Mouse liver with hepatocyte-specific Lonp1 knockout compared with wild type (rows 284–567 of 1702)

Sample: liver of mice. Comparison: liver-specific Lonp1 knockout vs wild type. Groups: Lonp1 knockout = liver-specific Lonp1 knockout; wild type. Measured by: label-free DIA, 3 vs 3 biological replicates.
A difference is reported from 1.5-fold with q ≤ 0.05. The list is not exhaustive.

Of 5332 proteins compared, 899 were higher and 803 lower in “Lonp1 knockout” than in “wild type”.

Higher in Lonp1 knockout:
Nt5dc3 (5'-nucleotidase domain-containing protein 3): 3.5-fold, 3/3 agree, q=6e-05; Imp3 (U3 small nucleolar ribonucleoprotein protein IMP3): 3.5-fold, 3/3 agree, q=0.0006; Nol8 (Nucleolar protein 8): 3.4-fold, 3/3 agree, q=0.0003; Mrps26 (Small ribosomal subunit protein mS26): 3.4-fold, 3/3 agree, q=3e-05; Nfu1 (NFU1 iron-sulfur cluster scaffold homolog, mitochondrial): 3.4-fold, 3/3 agree, q=3e-05; Mrps14 (Small ribosomal subunit protein uS14m): 3.4-fold, 3/3 agree, q=0.002; Slc25a40 (Mitochondrial glutathione transporter SLC25A40): 3.4-fold, 3/3 agree, q=0.0001; Mrps23 (Small ribosomal subunit protein mS23): 3.4-fold, 3/3 agree, q=0.0001; Aldh1b1 (Aldehyde dehydrogenase X, mitochondrial): 3.4-fold, 3/3 agree, q=5e-05; Rbm3 (RNA-binding protein 3): 3.3-fold, 3/3 agree, q=0.0001.
Agpat5 (1-acyl-sn-glycerol-3-phosphate acyltransferase epsilon): 3.3-fold, 3/3 agree, q=0.0001; Mrps31 (Small ribosomal subunit protein mS31): 3.3-fold, 3/3 agree, q=7e-05; Nop2 (28S rRNA (cytosine-C(5))-methyltransferase): 3.3-fold, 3/3 agree, q=0.0001; Slc2a1 (Solute carrier family 2, facilitated glucose transporter member 1): 3.3-fold, 3/3 agree, q=0.0006; Tubb6 (Tubulin beta-6 chain): 3.3-fold, 3/3 agree, q=0.008; Mrpl43 (Large ribosomal subunit protein mL43): 3.3-fold, 3/3 agree, q=0.001; Acot9 (Acyl-coenzyme A thioesterase 9, mitochondrial): 3.3-fold, 3/3 agree, q=0.0002; Foxred1 (FAD-dependent oxidoreductase domain-containing protein 1): 3.3-fold, 3/3 agree, q=4e-05; Cox15 (Heme A synthase COX15): 3.3-fold, 3/3 agree, q=8e-05; Clca3a1 (Calcium-activated chloride channel regulator 3A-1): 3.3-fold, 3/3 agree, q=0.003.
Slc7a2 (Cationic amino acid transporter 2): 3.3-fold, 3/3 agree, q=0.0004; Tars2 (Threonine--tRNA ligase, mitochondrial): 3.3-fold, 3/3 agree, q=4e-05; Mrpl33 (Large ribosomal subunit protein bL33m): 3.3-fold, 3/3 agree, q=6e-05; Imp4 (U3 small nucleolar ribonucleoprotein protein IMP4): 3.3-fold, 3/3 agree, q=0.0004; Gpatch4 (G patch domain-containing protein 4): 3.3-fold, 3/3 agree, q=0.001; Slc25a22 (Mitochondrial glutamate carrier 1): 3.3-fold, 3/3 agree, q=0.001; Mrpl38 (Large ribosomal subunit protein mL38): 3.3-fold, 3/3 agree, q=3e-05; Gtpbp8 (GTP-binding protein 8): 3.3-fold, 3/3 agree, q=0.0002; Eef1akmt4 (EEF1A lysine methyltransferase 4): 3.3-fold, 3/3 agree, q=0.0004; Hmox1 (Heme oxygenase 1): 3.2-fold, 3/3 agree, q=7e-05.
Psph (Phosphoserine phosphatase): 3.2-fold, 3/3 agree, q=0.0001; Mrpl2 (Large ribosomal subunit protein uL2m): 3.2-fold, 3/3 agree, q=0.0001; Gfm1 (Elongation factor G, mitochondrial): 3.2-fold, 3/3 agree, q=0.0002; Ncl (Nucleolin): 3.2-fold, 3/3 agree, q=0.0001; Ndufaf7 (Protein arginine methyltransferase NDUFAF7, mitochondrial): 3.2-fold, 3/3 agree, q=3e-05; Dhtkd1 (2-oxoadipate dehydrogenase complex component E1): 3.2-fold, 3/3 agree, q=0.008; Chchd4 (Mitochondrial intermembrane space import and assembly protein 40): 3.2-fold, 3/3 agree, q=7e-05; Ssbp1 (Single-stranded DNA-binding protein, mitochondrial): 3.2-fold, 3/3 agree, q=0.0001; Cyp2b9 (Cytochrome P450 2B9): 3.2-fold, 3/3 agree, q=0.003; Irs2 (Insulin receptor substrate 2): 3.1-fold, 3/3 agree, q=0.002.
Wars2 (Tryptophan--tRNA ligase, mitochondrial): 3.1-fold, 3/3 agree, q=0.003; Apoa4 (Apolipoprotein A-IV): 3.1-fold, 3/3 agree, q=0.0004; Grpel1 (GrpE protein homolog 1, mitochondrial): 3.1-fold, 3/3 agree, q=5e-05; Mgst3 (Glutathione S-transferase 3, mitochondrial): 3.1-fold, 3/3 agree, q=9e-05; Osgepl1 (tRNA N6-adenosine threonylcarbamoyltransferase, mitochondrial): 3.1-fold, 3/3 agree, q=0.0002; Spryd4 (SPRY domain-containing protein 4): 3.1-fold, 3/3 agree, q=0.005; Poldip2 (Polymerase delta-interacting protein 2): 3.1-fold, 3/3 agree, q=6e-05; Pls1 (Plastin-1): 3.1-fold, 3/3 agree, q=0.0003; Mknk1 (MAP kinase-interacting serine/threonine-protein kinase 1): 3.1-fold, 3/3 agree, q=0.003; Dnmt3a (DNA (cytosine-5)-methyltransferase 3A): 3-fold, 3/3 agree, q=0.002.
Pisd (Phosphatidylserine decarboxylase proenzyme, mitochondrial): 3-fold, 3/3 agree, q=3e-05; Ntmt1 (N-terminal Xaa-Pro-Lys N-methyltransferase 1): 3-fold, 3/3 agree, q=0.0002; Fmo4 (Dimethylaniline monooxygenase [N-oxide-forming] 4): 3-fold, 3/3 agree, q=7e-05; Ovca2 (Esterase OVCA2): 3-fold, 3/3 agree, q=0.004; Mrps18a (Large ribosomal subunit protein mL66): 3-fold, 3/3 agree, q=0.0001; COA4 (Cytochrome c oxidase assembly factor 4 homolog, mitochondrial): 3-fold, 3/3 agree, q=0.001; Metap1d (Methionine aminopeptidase 1D, mitochondrial): 3-fold, 3/3 agree, q=3e-05; Utp14a (U3 small nucleolar RNA-associated protein 14 homolog A): 3-fold, 3/3 agree, q=0.0001; Mterf4 (Transcription termination factor 4, mitochondrial): 3-fold, 3/3 agree, q=0.01; Pam16 (Mitochondrial import inner membrane translocase subunit TIM16): 3-fold, 3/3 agree, q=0.001.
Afg3l1 (Mitochondrial inner membrane m-AAA protease component AFG3L1): 3-fold, 3/3 agree, q=7e-05; Mettl17 (Ribosome assembly protein METTL17, mitochondrial): 3-fold, 3/3 agree, q=0.002; Coq5 (2-methoxy-6-polyprenyl-1,4-benzoquinol methylase, mitochondrial): 3-fold, 3/3 agree, q=0.0002; Coq4 (Ubiquinone biosynthesis protein COQ4 homolog, mitochondrial): 3-fold, 3/3 agree, q=0.0001; Mrpl10 (Large ribosomal subunit protein uL10m): 3-fold, 3/3 agree, q=0.0002; Dhodh (Dihydroorotate dehydrogenase (quinone), mitochondrial): 3-fold, 3/3 agree, q=3e-05; Rrp12 (RRP12-like protein): 3-fold, 3/3 agree, q=0.0002; Arsg (Arylsulfatase G): 2.9-fold, 3/3 agree, q=0.001; C1qbp (Complement component 1 Q subcomponent-binding protein, mitochondrial): 2.9-fold, 3/3 agree, q=7e-05; Cbr3 (Carbonyl reductase [NADPH] 3): 2.9-fold, 3/3 agree, q=0.03.
Ybx3 (Y-box-binding protein 3): 2.9-fold, 3/3 agree, q=6e-05; Rbp1 (Retinol-binding protein 1): 2.9-fold, 3/3 agree, q=7e-05; Tomm40 (Mitochondrial import receptor subunit TOM40 homolog): 2.9-fold, 3/3 agree, q=0.0001; Nifk (MKI67 FHA domain-interacting nucleolar phosphoprotein): 2.9-fold, 3/3 agree, q=0.0001; P01878 (Ig alpha chain C region): 2.9-fold, 3/3 agree, q=0.005; Mrpl46 (Large ribosomal subunit protein mL46): 2.9-fold, 3/3 agree, q=7e-05; Lyrm2 (LYR motif-containing protein 2): 2.9-fold, 3/3 agree, q=0.0003; Gars1 (Glycine--tRNA ligase): 2.9-fold, 3/3 agree, q=9e-05; Atpaf1 (ATP synthase mitochondrial F1 complex assembly factor 1): 2.9-fold, 3/3 agree, q=7e-05; Abhd18 (Protein ABHD18): 2.9-fold, 3/3 agree, q=0.003.
Uap1l1 (UDP-N-acetylhexosamine pyrophosphorylase-like protein 1): 2.9-fold, 3/3 agree, q=0.0004; Plekha1 (Pleckstrin homology domain-containing family A member 1): 2.9-fold, 3/3 agree, q=0.0006; Idh3g (Isocitrate dehydrogenase [NAD] subunit gamma 1, mitochondrial): 2.9-fold, 3/3 agree, q=8e-05; Nop14 (Nucleolar protein 14): 2.9-fold, 3/3 agree, q=0.0004; Tomm22 (Mitochondrial import receptor subunit TOM22 homolog): 2.9-fold, 3/3 agree, q=0.0003; Tfrc (Transferrin receptor protein 1): 2.8-fold, 3/3 agree, q=0.0003; Pno1 (RNA-binding protein PNO1): 2.8-fold, 3/3 agree, q=0.002; Arhgef2 (Rho guanine nucleotide exchange factor 2): 2.8-fold, 3/3 agree, q=0.0004; Mrps6 (Small ribosomal subunit protein bS6m): 2.8-fold, 3/3 agree, q=0.0001; Polr1a (DNA-directed RNA polymerase I subunit RPA1): 2.8-fold, 3/3 agree, q=0.0001.
Ctps1 (CTP synthase 1): 2.8-fold, 3/3 agree, q=0.0001; Pitrm1 (Presequence protease, mitochondrial): 2.8-fold, 3/3 agree, q=4e-05; Slc22a3 (Solute carrier family 22 member 3): 2.8-fold, 3/3 agree, q=0.01; Cox10 (Protoheme IX farnesyltransferase, mitochondrial): 2.8-fold, 3/3 agree, q=0.001; Mrps21 (Small ribosomal subunit protein bS21m): 2.8-fold, 3/3 agree, q=0.002; Stoml2 (Stomatin-like protein 2, mitochondrial): 2.8-fold, 3/3 agree, q=0.0002; Gla (Alpha-galactosidase A): 2.8-fold, 3/3 agree, q=0.005; Timm8a1 (Mitochondrial import inner membrane translocase subunit Tim8 A): 2.8-fold, 3/3 agree, q=0.03; Mrpl9 (Large ribosomal subunit protein bL9m): 2.8-fold, 3/3 agree, q=7e-05; Tmlhe (Trimethyllysine dioxygenase, mitochondrial): 2.8-fold, 3/3 agree, q=5e-05.
Gfpt1 (Glutamine--fructose-6-phosphate aminotransferase [isomerizing] 1): 2.8-fold, 3/3 agree, q=5e-05; Ltf (Lactotransferrin): 2.8-fold, 3/3 agree, q=0.0003; Ndufaf1 (Complex I intermediate-associated protein 30, mitochondrial): 2.8-fold, 3/3 agree, q=0.0002; Trit1 (tRNA dimethylallyltransferase): 2.8-fold, 3/3 agree, q=0.0001; Mars2 (Methionine--tRNA ligase, mitochondrial): 2.8-fold, 3/3 agree, q=0.002; Aatf (Protein AATF): 2.7-fold, 3/3 agree, q=0.0002; Prdx3 (Thioredoxin-dependent peroxide reductase, mitochondrial): 2.7-fold, 3/3 agree, q=0.0002; Nol6 (Nucleolar protein 6): 2.7-fold, 3/3 agree, q=0.0001; Mrpl19 (Large ribosomal subunit protein bL19m): 2.7-fold, 3/3 agree, q=6e-05; Hars2 (Histidine--tRNA ligase, mitochondrial): 2.7-fold, 3/3 agree, q=0.0004.
Agk (Acylglycerol kinase, mitochondrial): 2.7-fold, 3/3 agree, q=4e-05; Cox17 (Cytochrome c oxidase copper chaperone): 2.7-fold, 3/3 agree, q=8e-05; Fsip2 (Fibrous sheath-interacting protein 2): 2.7-fold, 3/3 agree, q=0.003; Sdhaf2 (Succinate dehydrogenase assembly factor 2, mitochondrial): 2.7-fold, 3/3 agree, q=7e-05; Cpt1b (Carnitine O-palmitoyltransferase 1, muscle isoform): 2.7-fold, 3/3 agree, q=0.02; Noc4l (Nucleolar complex protein 4 homolog): 2.7-fold, 3/3 agree, q=0.0006; Elane (Neutrophil elastase): 2.7-fold, 3/3 agree, q=0.02; Uqcc5 (Ubiquinol-cytochrome c reductase complex assembly factor 5): 2.7-fold, 3/3 agree, q=0.002; Tmem143 (Transmembrane protein 143): 2.7-fold, 3/3 agree, q=0.0005; Mrpl58 (Large ribosomal subunit protein mL62): 2.7-fold, 3/3 agree, q=0.002.
Mybbp1a (Myb-binding protein 1A): 2.7-fold, 3/3 agree, q=8e-05; Bola1 (BolA-like protein 1): 2.7-fold, 3/3 agree, q=9e-05; Ag2 (Uncharacterized protein C11orf96 homolog): 2.7-fold, 3/3 agree, q=0.001; Noct (Nocturnin): 2.7-fold, 3/3 agree, q=0.005; Nip7 (60S ribosome subunit biogenesis protein NIP7 homolog): 2.7-fold, 3/3 agree, q=0.0001; Mrps33 (Small ribosomal subunit protein mS33): 2.6-fold, 3/3 agree, q=0.0007; Pum3 (Pumilio homolog 3): 2.6-fold, 3/3 agree, q=0.0006; Triap1 (TP53-regulated inhibitor of apoptosis 1): 2.6-fold, 3/3 agree, q=0.02; S100a9 (Protein S100-A9): 2.6-fold, 3/3 agree, q=0.003; Npm3 (Nucleoplasmin-3): 2.6-fold, 3/3 agree, q=0.006.
Atpsckmt (ATP synthase subunit C lysine N-methyltransferase): 2.6-fold, 3/3 agree, q=0.0001; Trmt10a (tRNA methyltransferase 10 homolog A): 2.6-fold, 3/3 agree, q=0.002; Fpgs (Folylpolyglutamate synthase, mitochondrial): 2.6-fold, 3/3 agree, q=0.0002; Zpr1 (Zinc finger protein ZPR1): 2.6-fold, 3/3 agree, q=7e-05; Ddx21 (Nucleolar RNA helicase 2): 2.6-fold, 3/3 agree, q=0.0002; Gadd45gip1 (Large ribosomal subunit protein mL64): 2.6-fold, 3/3 agree, q=0.0006; Mrpl20 (Large ribosomal subunit protein bL20m): 2.6-fold, 3/3 agree, q=0.0003; Myl1 (Myosin light chain 1/3, skeletal muscle isoform): 2.6-fold, 3/3 agree, q=0.009; Acsf3 (Malonate--CoA ligase ACSF3, mitochondrial): 2.6-fold, 3/3 agree, q=7e-05; Bak1 (Bcl-2 homologous antagonist/killer): 2.6-fold, 3/3 agree, q=0.0003.
Amdhd2 (N-acetylglucosamine-6-phosphate deacetylase): 2.6-fold, 3/3 agree, q=0.0003; Rpl22l1 (Ribosomal protein eL22-like 1): 2.6-fold, 3/3 agree, q=0.008.

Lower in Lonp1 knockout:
Ndufa11 (NADH dehydrogenase [ubiquinone] 1 alpha subcomplex subunit 11): 3.2-fold, 3/3 agree, q=2e-05; Cyp4f14 (Leukotriene-B4 omega-hydroxylase 3): 3.2-fold, 3/3 agree, q=2e-05; Rida (2-iminobutanoate/2-iminopropanoate deaminase): 3.1-fold, 3/3 agree, q=0.0003; Pgap1 (GPI inositol-deacylase): 3.1-fold, 3/3 agree, q=0.0008; Gpat4 (Glycerol-3-phosphate acyltransferase 4): 3.1-fold, 3/3 agree, q=8e-05; Aox1 (Aldehyde oxidase 1): 3.1-fold, 3/3 agree, q=5e-05; C3 (Complement C3): 3.1-fold, 3/3 agree, q=7e-05; Cryl1 (Lambda-crystallin homolog): 3.1-fold, 3/3 agree, q=9e-05; Cyp3a11 (Cytochrome P450 3A11): 3.1-fold, 3/3 agree, q=0.001; Cyp2c38 (Cytochrome P450 2C38): 3.1-fold, 3/3 agree, q=0.001; Snap47 (Synaptosomal-associated protein 47): 3.1-fold, 3/3 agree, q=8e-05; Elovl2 (Very long chain fatty acid elongase 2): 3.1-fold, 3/3 agree, q=0.0002; Abcd1 (ATP-binding cassette sub-family D member 1): 3.1-fold, 3/3 agree, q=0.0001; Sdr42e1 (Short-chain dehydrogenase/reductase family 42E member 1): 3-fold, 3/3 agree, q=0.001; Clec4g (C-type lectin domain family 4 member G): 3-fold, 3/3 agree, q=0.0001; Enpp3 (Ectonucleotide pyrophosphatase/phosphodiesterase family member 3): 3-fold, 3/3 agree, q=0.0008; Lifr (Leukemia inhibitory factor receptor): 3-fold, 3/3 agree, q=0.0002; Cyp2c40 (Cytochrome P450 2C40): 3-fold, 3/3 agree, q=0.0007; Comt (Catechol O-methyltransferase): 3-fold, 3/3 agree, q=0.0006; Paqr9 (Membrane progesterone receptor epsilon): 3-fold, 3/3 agree, q=0.0007; Ptprd (Receptor-type tyrosine-protein phosphatase delta): 3-fold, 3/3 agree, q=0.0004; Selenbp1 (Methanethiol oxidase): 3-fold, 3/3 agree, q=0.0001; Atp11c (Phospholipid-transporting ATPase 11C): 3-fold, 3/3 agree, q=0.0001; Serping1 (Plasma protease C1 inhibitor): 3-fold, 3/3 agree, q=0.0002; Retsat (All-trans-retinol 13,14-reductase): 3-fold, 3/3 agree, q=0.002; Habp4 (Intracellular hyaluronan-binding protein 4): 3-fold, 3/3 agree, q=0.004; Slc2a2 (Solute carrier family 2, facilitated glucose transporter member 2): 2.9-fold, 3/3 agree, q=0.0006; Ggcx (Vitamin K-dependent gamma-carboxylase): 2.9-fold, 3/3 agree, q=0.0002; Slc2a9 (Solute carrier family 2, facilitated glucose transporter member 9): 2.9-fold, 3/3 agree, q=0.001; Cfh (Complement factor H): 2.9-fold, 3/3 agree, q=3e-05.
Hspa13 (Heat shock 70 kDa protein 13): 2.9-fold, 3/3 agree, q=0.0005; Cyp2j5 (Cytochrome P450 2J5): 2.9-fold, 3/3 agree, q=8e-05; Dhrs1 (Dehydrogenase/reductase SDR family member 1): 2.9-fold, 3/3 agree, q=9e-05; Asgr1 (Asialoglycoprotein receptor 1): 2.9-fold, 3/3 agree, q=0.0007; Zbtb20 (Zinc finger and BTB domain-containing protein 20): 2.9-fold, 3/3 agree, q=5e-05; Hsd17b6 (17-beta-hydroxysteroid dehydrogenase type 6): 2.9-fold, 3/3 agree, q=0.0005; Serpinf2 (Alpha-2-antiplasmin): 2.9-fold, 3/3 agree, q=7e-05; Tkfc (Triokinase/FMN cyclase): 2.9-fold, 3/3 agree, q=9e-05; Slc47a1 (Multidrug and toxin extrusion protein 1): 2.8-fold, 3/3 agree, q=0.0008; Agpat2 (1-acyl-sn-glycerol-3-phosphate acyltransferase beta): 2.8-fold, 3/3 agree, q=8e-05; Acly (ATP-citrate synthase): 2.8-fold, 3/3 agree, q=0.001; Akr1c13 (Aldo-keto reductase family 1 member C13): 2.8-fold, 3/3 agree, q=4e-05; Q8WUR0 (Protein C19orf12 homolog): 2.8-fold, 3/3 agree, q=0.002; Pdia4 (Protein disulfide-isomerase A4): 2.8-fold, 3/3 agree, q=0.0002; Ndufa13 (NADH dehydrogenase [ubiquinone] 1 alpha subcomplex subunit 13): 2.8-fold, 3/3 agree, q=0.0008; Gltpd2 (Glycolipid transfer protein domain-containing protein 2): 2.8-fold, 3/3 agree, q=0.001; Serpind1 (Heparin cofactor 2): 2.8-fold, 3/3 agree, q=0.002; Lgals8 (Galectin-8): 2.8-fold, 3/3 agree, q=6e-05; Mtnd1 (NADH-ubiquinone oxidoreductase chain 1): 2.8-fold, 3/3 agree, q=0.003; Cfb (Complement factor B): 2.8-fold, 3/3 agree, q=0.0001; Abhd3 (Phospholipase ABHD3): 2.8-fold, 3/3 agree, q=0.002; rp9 (Retinitis pigmentosa 9 protein homolog): 2.8-fold, 3/3 agree, q=0.003; Otc (Ornithine transcarbamylase, mitochondrial): 2.7-fold, 3/3 agree, q=0.0004; Akr1d1 (Aldo-keto reductase family 1 member D1): 2.7-fold, 3/3 agree, q=0.0006; Proz (Vitamin K-dependent protein Z): 2.7-fold, 3/3 agree, q=0.003; Sord (Sorbitol dehydrogenase): 2.7-fold, 3/3 agree, q=0.0002; Cyp2c70 (Cytochrome P450 2C70): 2.7-fold, 3/3 agree, q=0.0002; Cox6c (Cytochrome c oxidase subunit 6C): 2.7-fold, 3/3 agree, q=0.0007; Fga (Fibrinogen alpha chain): 2.7-fold, 3/3 agree, q=0.0002; C4b (Complement C4-B): 2.7-fold, 3/3 agree, q=0.0002.
Pithd1 (PITH domain-containing protein 1): 2.7-fold, 3/3 agree, q=0.0002; Aadac (Arylacetamide deacetylase): 2.7-fold, 3/3 agree, q=7e-05; Rgn (Regucalcin): 2.7-fold, 3/3 agree, q=0.005; Pxmp2 (Peroxisomal membrane protein 2): 2.7-fold, 3/3 agree, q=0.0004; Xirp2 (Xin actin-binding repeat-containing protein 2): 2.7-fold, 3/3 agree, q=0.004; Mlxipl (Carbohydrate-responsive element-binding protein): 2.7-fold, 3/3 agree, q=0.001; H3-5/H3c1/H3c2/… (Histone H3.3C): 2.6-fold, 3/3 agree, q=0.02; Gnmt (Glycine N-methyltransferase): 2.6-fold, 3/3 agree, q=0.005; Inhca (Inhibitor of carbonic anhydrase): 2.6-fold, 3/3 agree, q=0.0003; C1s1 (Complement C1s-1 subcomponent): 2.6-fold, 3/3 agree, q=0.0007; Rnf19a (E3 ubiquitin-protein ligase RNF19A): 2.6-fold, 3/3 agree, q=0.004; Csad (Cysteine sulfinic acid decarboxylase): 2.6-fold, 3/3 agree, q=0.01; Aacs (Acetoacetyl-CoA synthetase): 2.6-fold, 3/3 agree, q=0.0003; Gpr180 (Integral membrane protein GPR180): 2.6-fold, 3/3 agree, q=0.005; Ndufs6 (NADH dehydrogenase [ubiquinone] iron-sulfur protein 6, mitochondrial): 2.6-fold, 3/3 agree, q=5e-05; Slc27a2 (Long-chain fatty acid transport protein 2): 2.6-fold, 3/3 agree, q=0.0008; Lsr (Lipolysis-stimulated lipoprotein receptor): 2.6-fold, 3/3 agree, q=0.0002; Hsd3b3 (3 beta-hydroxysteroid dehydrogenase/Delta 5-->4-isomerase type 3): 2.6-fold, 3/3 agree, q=0.0002; Fkbp4 (Peptidyl-prolyl cis-trans isomerase FKBP4): 2.6-fold, 3/3 agree, q=8e-05; Tnni1 (Troponin I, slow skeletal muscle): 2.6-fold, 2/2 agree, q=0.01; Ces1c (Carboxylesterase 1C): 2.6-fold, 3/3 agree, q=0.006; Scp2 (Sterol carrier protein 2): 2.6-fold, 3/3 agree, q=0.0006; Dnajb11 (DnaJ homolog subfamily B member 11): 2.6-fold, 3/3 agree, q=8e-05; Lmf1 (Lipase maturation factor 1): 2.6-fold, 3/3 agree, q=6e-05; Fads1 (Acyl-CoA (8-3)-desaturase): 2.5-fold, 3/3 agree, q=0.002; Hpn (Serine protease hepsin): 2.5-fold, 3/3 agree, q=0.0003; Ostc (Oligosaccharyltransferase complex subunit OSTC): 2.5-fold, 3/3 agree, q=0.0004; Mpdz (Multiple PDZ domain protein): 2.5-fold, 3/3 agree, q=0.002; Shroom1 (Protein Shroom1): 2.5-fold, 3/3 agree, q=0.001; Acy3 (N-acyl-aromatic-L-amino acid amidohydrolase (carboxylate-forming)): 2.5-fold, 3/3 agree, q=9e-05.
Pipox (Peroxisomal sarcosine oxidase): 2.5-fold, 3/3 agree, q=0.0002; Msrb1 (Methionine-R-sulfoxide reductase B1): 2.5-fold, 3/3 agree, q=0.001; Serpinc1 (Antithrombin-III): 2.5-fold, 3/3 agree, q=0.0008; Cd1d1 (Antigen-presenting glycoprotein CD1d1): 2.5-fold, 3/3 agree, q=0.001; Pfkm (ATP-dependent 6-phosphofructokinase, muscle type): 2.5-fold, 3/3 agree, q=0.0006; Mtnd4 (NADH-ubiquinone oxidoreductase chain 4): 2.5-fold, 3/3 agree, q=0.0008; Cyp2j6 (Cytochrome P450 2J6): 2.5-fold, 2/2 agree, q=0.005; Slc10a5 (Sodium/bile acid cotransporter 5): 2.5-fold, 3/3 agree, q=0.001; Oasl2 (2'-5'-oligoadenylate synthase-like protein 2): 2.5-fold, 2/2 agree, q=0.03; Ephx2 (Bifunctional epoxide hydrolase 2): 2.5-fold, 3/3 agree, q=0.0003; Mtnd5 (NADH-ubiquinone oxidoreductase chain 5): 2.5-fold, 3/3 agree, q=0.006; Phka1 (Phosphorylase b kinase regulatory subunit alpha, skeletal muscle isoform): 2.5-fold, 3/3 agree, q=0.003; Magix (PDZ domain-containing protein MAGIX): 2.5-fold, 3/3 agree, q=0.0001; Ankrd46 (Ankyrin repeat domain-containing protein 46): 2.5-fold, 3/3 agree, q=0.01; Rdh7 (Retinol dehydrogenase 7): 2.5-fold, 3/3 agree, q=0.002; Masp1 (Mannan-binding lectin serine protease 1): 2.5-fold, 3/3 agree, q=0.01; Ptprf (Receptor-type tyrosine-protein phosphatase F): 2.5-fold, 3/3 agree, q=0.0001; Cpb2 (Carboxypeptidase B2): 2.5-fold, 2/2 agree, q=0.002; Fgg (Fibrinogen gamma chain): 2.5-fold, 3/3 agree, q=0.0002; Abca6 (ATP-binding cassette sub-family A member 6): 2.5-fold, 3/3 agree, q=0.0001; Gstp1 (Glutathione S-transferase P 1): 2.4-fold, 3/3 agree, q=0.0001; Dhrs3 (Short-chain dehydrogenase/reductase 3): 2.4-fold, 3/3 agree, q=0.002; F7 (Coagulation factor VII): 2.4-fold, 3/3 agree, q=0.0009; Ugt1a2 (UDP-glucuronosyltransferase 1-2): 2.4-fold, 3/3 agree, q=0.009; Cox6b1 (Cytochrome c oxidase subunit 6B1): 2.4-fold, 3/3 agree, q=0.0004; Dbi (Acyl-CoA-binding protein): 2.4-fold, 3/3 agree, q=0.001; Serpinf1 (Pigment epithelium-derived factor): 2.4-fold, 3/3 agree, q=0.0006; Gjb1 (Gap junction beta-1 protein): 2.4-fold, 3/3 agree, q=0.0002; Naprt (Nicotinate phosphoribosyltransferase): 2.4-fold, 3/3 agree, q=0.002; Pbld1 (Phenazine biosynthesis-like domain-containing protein 1): 2.4-fold, 3/3 agree, q=0.0008.
Cpn2 (Carboxypeptidase N subunit 2): 2.4-fold, 3/3 agree, q=0.001; Dhdh (Trans-1,2-dihydrobenzene-1,2-diol dehydrogenase): 2.4-fold, 3/3 agree, q=0.0007; Mtmr14 (Phosphatidylinositol-3,5-bisphosphate 3-phosphatase MTMR14): 2.4-fold, 3/3 agree, q=0.006; Idh1 (Isocitrate dehydrogenase [NADP] cytoplasmic): 2.4-fold, 3/3 agree, q=0.001; Creld2 (Protein disulfide isomerase Creld2): 2.4-fold, 3/3 agree, q=7e-05; Mettl26 (Methyltransferase-like 26): 2.4-fold, 3/3 agree, q=0.0002; Echdc1 (Ethylmalonyl-CoA decarboxylase): 2.4-fold, 3/3 agree, q=0.0004; Cyp4v2 (Cytochrome P450 4V2): 2.4-fold, 3/3 agree, q=0.0005; Pgrmc1 (Membrane-associated progesterone receptor component 1): 2.4-fold, 3/3 agree, q=0.004; Tdo2 (Tryptophan 2,3-dioxygenase): 2.4-fold, 3/3 agree, q=0.003; Dapk1 (Death-associated protein kinase 1): 2.4-fold, 3/3 agree, q=0.0008; Gpx1 (Glutathione peroxidase 1): 2.4-fold, 3/3 agree, q=0.0007; Tram1 (Translocating chain-associated membrane protein 1): 2.4-fold, 3/3 agree, q=0.0003; Ccpg1 (Cell cycle progression protein 1): 2.4-fold, 3/3 agree, q=0.005; Abcc6 (ATP-binding cassette sub-family C member 6): 2.3-fold, 3/3 agree, q=0.0007; Acp5 (Tartrate-resistant acid phosphatase type 5): 2.3-fold, 3/3 agree, q=0.001; C2 (Complement C2): 2.3-fold, 3/3 agree, q=0.006; Kynu (Kynureninase): 2.3-fold, 3/3 agree, q=0.0002; Acat2 (Acetyl-CoA acetyltransferase, cytosolic): 2.3-fold, 3/3 agree, q=0.0003; Casp7 (Caspase-7): 2.3-fold, 3/3 agree, q=0.003; Hsd3b7 (3 beta-hydroxysteroid dehydrogenase type 7): 2.3-fold, 3/3 agree, q=0.001; Ca8 (Carbonic anhydrase-related protein): 2.3-fold, 3/3 agree, q=0.0003.